Arabidopsis thaliana At4g22690 (Putative cytochrome P450 protein)

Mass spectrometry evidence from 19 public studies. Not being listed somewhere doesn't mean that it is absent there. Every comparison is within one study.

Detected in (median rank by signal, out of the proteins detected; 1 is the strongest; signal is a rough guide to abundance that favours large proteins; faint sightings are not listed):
  leaf epidermis (Arabidopsis thaliana with Fusarium graminearum)  rank 99 of 3600 (1 study)
  leaf epidermis  rank 210 of 3700 (1 study)
  leaf  rank 820 of 2900 (4 studies, 620 to 1700)
  shoot  rank 1300 of 6100 (2 studies, 760 to 1800)
  rosette  rank 1300 of 4600 (2 studies, 1300 to 1400)
  seedling  rank 1900 of 4500 (4 studies, 1200 to 2200)
  seedling (Arabidopsis thaliana with Actinacidiphila cocklensis)  rank 1600 of 2400 (1 study)
  root  rank 3500 of 7100 (2 studies, 2800 to 4300)

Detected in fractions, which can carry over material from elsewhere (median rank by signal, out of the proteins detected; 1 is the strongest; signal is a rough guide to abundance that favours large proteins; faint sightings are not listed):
  leaf, Golgi apparatus  rank 130 of 730 (1 study)
  leaf, membranes  rank 220 of 1500 (1 study)

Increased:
  snap33-1 mutant vs wild type — 12-day-old Arabidopsis thaliana seedlings — 1.6× (n=3)

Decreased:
  48 h white light vs 0 h (etiolated) — whole seedlings of Arabidopsis thaliana Col-0 grown 3 days in the dark — 3.6× (n=3)
  150 mM NaCl for 2 days vs untreated, in Col-0 — seedlings of Arabidopsis thaliana Col-0 — 2.2× (n=3)
  cycloheximide (24 h) vs no cycloheximide (24 h), wild type — 15-day-old Arabidopsis thaliana Col-0 seedlings grown on MS agar with 1% sucrose — 1.9× (n=5)
  carbon starvation vs control with carbon — Arabidopsis thaliana Col-0 plants — 2.4× (n=4)
  carbon starvation vs control with carbon, in atg7 knockout — Arabidopsis thaliana plants — 2× (n=4)
  nitrogen starvation vs control with nitrogen, in atg7 knockout — Arabidopsis thaliana plants — 1.6× (n=4)
  carbon starvation vs control with carbon, in atg8 nine-gene mutant — Arabidopsis thaliana plants — 1.6× (n=4)

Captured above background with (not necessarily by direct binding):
  SWP73A-YFP pull-down vs YFP-only control — anti-GFP pull-downs from three-week-old Arabidopsis thaliana plants — 8.2× (n=6)
  SWP73B-YFP pull-down vs YFP-only control — anti-GFP pull-downs from three-week-old Arabidopsis thaliana plants — 10× (n=6)
  SWI3D-YFP pull-down vs YFP-only control — anti-GFP pull-downs from three-week-old Arabidopsis thaliana plants — 12× (n=3)